Homo sapiens SCN4A Sodium channel protein type 4 subunit alpha

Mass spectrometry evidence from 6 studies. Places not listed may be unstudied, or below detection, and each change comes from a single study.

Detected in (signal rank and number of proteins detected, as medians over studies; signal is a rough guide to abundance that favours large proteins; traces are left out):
* temporal lobe [#1300 of 3800 (1 study)]
* pancreatic cancer cells [#1700 of 6300 (1 study)]
* cerebellum [#1700 of 3900 (1 study)]
* frontal cortex [#1700 of 3700 (1 study)]
* parietal cortex [#1800 of 3700 (1 study)]
* occipital cortex [#1800 of 3800 (1 study)]
* iPSC-derived cardiomyocytes [#4000 of 6000 (1 study)]

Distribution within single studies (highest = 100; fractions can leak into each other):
* COG-LL-394h cells 100, SUP-B15 cells 63, REH cells 50, Jurkat cells 31, down to TALL-104 cells 12

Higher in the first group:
* IGF1 supplementation vs none, day 10 of differentiation [primary human myotubes differentiated in culture from skeletal muscle myoblasts in serum-free medium]: quantified only in +IGF1 day 10 (n=4)
* day 10 vs day 1 of differentiation, with IGF1 [primary human myotubes differentiated in culture from skeletal muscle myoblasts in serum-free medium]: quantified only in +IGF1 day 10 (n=4)
* IFN-γ (48 h) vs no IFN-γ, both with negative control siRNA [human NCI-H1944 lung adenocarcinoma cells]: 1.4× (n=3)